Title: MSRB7, Peptide methionine sulfoxide reductase B7, Arabidopsis thaliana

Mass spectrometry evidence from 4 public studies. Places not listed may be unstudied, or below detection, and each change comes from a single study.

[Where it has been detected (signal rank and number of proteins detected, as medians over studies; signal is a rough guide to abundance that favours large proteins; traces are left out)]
root — rank 1100 of 7100 (2 studies, 520 to 1600)

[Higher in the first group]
jasmonic acid vs control medium [chromatin-enriched fraction of 5-day-old etiolated Arabidopsis thaliana Col-0 seedling shoots]: quantified only in WT JA (n=2)
low phosphate with jasmonic acid vs control medium [chromatin-enriched fraction of 5-day-old etiolated Arabidopsis thaliana Col-0 seedling shoots]: quantified only in WT low Pi+JA (n=3)
jasmonic acid vs control medium [chromatin-enriched fraction of 5-day-old etiolated Arabidopsis thaliana al6 mutant seedling shoots]: quantified only in al6 JA (n=3)

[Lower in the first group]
carbon starvation vs control with carbon [Arabidopsis thaliana Col-0 plants]: 37x (n=4)
carbon starvation vs control with carbon, in atg5 knockout [Arabidopsis thaliana plants]: 7.6x (n=4)
nitrogen starvation vs control with nitrogen, in atg7 knockout [Arabidopsis thaliana plants]: 13x (n=4)
carbon starvation vs control with carbon, in atg8 nine-gene mutant [Arabidopsis thaliana plants]: quantified only in atg8 control (n=4)